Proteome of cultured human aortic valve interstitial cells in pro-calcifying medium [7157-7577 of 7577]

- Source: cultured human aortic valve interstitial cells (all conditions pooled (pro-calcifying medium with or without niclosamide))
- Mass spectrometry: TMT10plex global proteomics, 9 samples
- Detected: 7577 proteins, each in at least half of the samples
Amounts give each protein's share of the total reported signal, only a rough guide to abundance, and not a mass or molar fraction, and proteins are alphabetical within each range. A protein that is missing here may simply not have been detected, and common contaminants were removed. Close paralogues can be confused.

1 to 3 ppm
- AAGAB
- ACTR5
- ADAMTSL2
- AMMECR1
- ARHGEF5
- ARID4A
- ATP7B
- AZGP1
- BMP4
- BTBD9
- C5orf22
- CEP192
- CLIP3
- CRPPA
- CRY2
- CWF19L1
- DACT3
- DHDDS
- DNAJB5
- DYNC2LI1
- EPHA5/EPHA3/EPHA8
- FAM171A2
- FSTL3
- ING1
- JADE2
- KIF2C
- KLHL21
- LYRM7
- MAU2
- MTERF1
- NAPB
- NDEL1
- PAPOLG
- PATJ
- PCDHB8/PCDHB7/PCDHB4/…
- PDE3A
- PJA1
- PLEKHA3
- PLPP2
- PTOV1
- PYGO2
- R3HCC1L
- SHARPIN
- SMAD6
- SUPT7L
- TARS3
- TASP1
- TBC1D16
- TNFAIP1
- UBIAD1
- USP32
- VAMP2
- WDR83
- ZNF317

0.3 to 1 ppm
- ABCA7
- ACCS
- ADAMTS12
- ALKBH1
- ALPK2
- ANGEL1
- ANGPT1
- ANKRD1
- ANKRD46
- ANKRD50
- ANXA10
- AP1S2
- APAF1
- APOD
- ARHGAP31
- ARHGAP44
- ARHGEF26
- ARMCX4
- ARV1
- ASAP3
- ASH1L
- AZI2
- BARGIN/SH3BP1
- BFAR
- BICRA
- BMPR1A
- BRAF
- BRWD1
- BTBD1
- BTBD19
- C1orf52
- C2CD3
- C2orf69
- CAB39L
- CADM4
- CAPN15
- CAPN7
- CBARP
- CCDC77
- CCDC85B
- CCP110
- CD74
- CDC26
- CDC42EP3
- CDK14
- CDK17
- CDK18
- CDKN2A
- CFAP298
- CFB
- CHCHD5
- CHI3L1
- CHST10
- CHSY3
- CMSS1
- CNOT8
- CNTLN
- COLGALT2
- COQ4
- COX19
- CRTC2
- CTDSPL2
- DCLK2
- DDX55
- DHX34
- DLC1
- DLG3
- DMWD
- DNM3
- DOP1A
- DSN1
- DVL1/DVL1P1
- EBAG9
- ECT2
- EDRF1
- ELF1
- ENTREP3
- EPHB1
- ERN1
- FAM193B
- FBXO21
- FBXO4
- FBXO45
- FBXO9
- FEM1B
- FIZ1
- FMOD/KERA
- FNIP2
- FOXC2
- FZD8
- GALNT12
- GANC
- GARRE1
- GDA
- GEMIN6
- GK5
- GMCL1
- GON4L
- GORASP1
- GPRIN1
- GSAP
- GSTCD
- GTF2A1
- GTPBP2
- H1-1
- HACE1
- HEATR6
- HIKESHI
- HSPA1L
- IGFBP1
- IL17D
- INIP
- IRS1
- ISG20L2
- ITGA10
- JOSD1
- JPH1
- KANSL2
- KAT6A
- KBTBD7
- KCNK6
- KCTD8
- KDM3A
- KIF11
- KLHDC3
- KLHL42
- KLHL5
- LENG1
- LIN7B
- LRIG2
- LRP11
- LRP4
- LZTS3
- MAP3K11
- MAP4K2
- MAPKAPK3
- MARK4
- METRN
- MFAP3
- MFSD14A
- MGLL
- MID2
- MLC1
- MMRN2
- MOCS3
- MRGPRF
- MRTFB
- MTRF1L
- MVB12A
- MVB12B
- NAV2
- NCAPD2
- NCAPD3
- NCAPG
- NCAPH2
- NDOR1
- NHSL1
- NLE1
- NOCT
- NPHP3
- NPHP4
- NR2C2AP
- NR2F1
- NSL1
- NUDT2
- NXN
- OBI1
- ORAI1
- OSBPL6
- OTUD5
- P3H2
- PAAT
- PCDH7
- PCDHGA2
- PCDHGB2/PCDHGB1
- PCIF1
- PCNX1
- PDE1A
- PDZD11
- PEX11G
- PEX13
- PGS1
- PHF12
- PHYHD1
- PIGX
- PIK3IP1
- PITPNM3
- PLEKHG3
- PLEKHG5
- PLIN4
- PMF1
- PMS1
- PNMA1
- POLD3
- POLI
- POLM
- PPP1R16A
- PPP2R3A
- PRIM2
- PRKAG2
- PRKD3
- PRMT2
- PTPRE
- PUS7L
- PWWP3A
- QSER1
- RAB28
- RAB3A
- RAB3IL1
- RBKS
- RESF1
- REV1
- REXO1
- RFLNA
- RFLNB
- RGL2
- RHOF
- RIMOC1
- RNF187
- RNF2
- RRN3/RRN3P2
- RUNX1
- S1PR2
- SANBR
- SCYL3
- SEC14L1
- SELENOI
- SEMA3B
- SEMA4C
- SENP6
- SETMAR
- SGF29
- SHCBP1
- SHISA3
- SHROOM1
- SLF2
- SMCR8
- SPOP
- SSBP3
- SSU72
- ST3GAL6
- STC2
- STK32C
- STRIP2
- STXBP6
- TBC1D7
- TCF3
- TCHP
- TENT4A
- TERF1
- THSD1
- TINF2
- TLE4
- TLK1
- TMEM117
- TMEM131L
- TMEM132A
- TMEM47
- TMEM51
- TMEM54
- TNFAIP8L3
- TNFRSF11A
- TNK2
- TNRC6C
- TOPORS
- TPRKB
- TRAF3IP2
- TRAF5
- TRANK1
- TRAPPC2L
- TRIM27
- TRIM34
- TRMT10A
- TRO
- TRPV4
- TSEN2
- TSPAN7
- TTC3
- TTC33
- TTC9
- TTF1
- TTL
- TUBGCP5
- UBE2E1
- UBE2G1
- UBE2S
- UBL3
- UBN2
- USF1
- VOPP1
- WRAP53
- WWP1
- XYLB
- ZEB2
- ZFYVE27
- ZMAT3
- ZNF136
- ZNF174
- ZNF274
- ZNF280C
- ZNF462
- ZNF592
- ZNF644
- ZNF688

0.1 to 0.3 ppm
- ABTB2
- AMIGO2
- ARMH3
- ART4
- CACNA2D3
- CARD6
- CCHCR1
- CMTR2
- CRACD
- CYB5D2
- DZIP3
- FAM219A
- FBXO31
- FGD1
- GGACT
- GPATCH2
- GRPEL2
- HSPB7
- IFITM10
- KANSL1
- KCTD20
- L3MBTL2/MBTD1
- LATS1
- LIMK2
- LRRC42
- METAP1D
- MRGBP
- MTMR3
- MYH1/MYH2/MYH8/…
- NCAPG2
- NRSN2
- NSD2
- NUDT11/NUDT10
- PCDHGB3
- PNMA8A
- POLK
- POLR2K
- POU2F1/POU2F3/POU2F2
- PRPF18
- RENBP
- RMI1
- SH3BGR
- TATDN2
- TRPC4AP
- TUBGCP4
- TUSC1
- VRK3
- ZBTB2
- ZNF618

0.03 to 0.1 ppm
- AMPH
- FNDC1
- GDPD3
- MTMR14
- R3HDM2
- RELB
- RUSC1
- SCLT1
- SLC30A4
- SSH2

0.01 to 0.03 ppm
- AGGF1
- LRP3
- TMEM184B
- ZNF746/ZNF767P/ZNF783